## Plasmodium falciparum Uncharacterized protein (PF3D7_1339300)

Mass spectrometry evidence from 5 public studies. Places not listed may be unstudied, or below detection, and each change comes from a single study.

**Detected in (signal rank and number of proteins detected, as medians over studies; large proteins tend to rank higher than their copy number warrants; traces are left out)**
cultured cells: no. 1600 of 3500 (1 study)
cultured cells (Plasmodium falciparum with Homo sapiens): no. 1400 of 2500 (1 study)
asexual blood stage (Plasmodium falciparum with Homo sapiens): no. 2600 of 5900 (1 study)

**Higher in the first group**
GD1 knockout vs wild type, day 3 — Plasmodium falciparum gametocytes in cultured human red blood cells — 1.6x (n=5)

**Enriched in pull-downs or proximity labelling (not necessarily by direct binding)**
PfAP2-P-3HA pull-down vs control pull-down — anti-HA immunoprecipitates from Plasmodium falciparum DiCre clone II3 parasites in human erythrocytes at 16 h post-invasion — quantified only in PfAP2-P-3HA IP (n=3)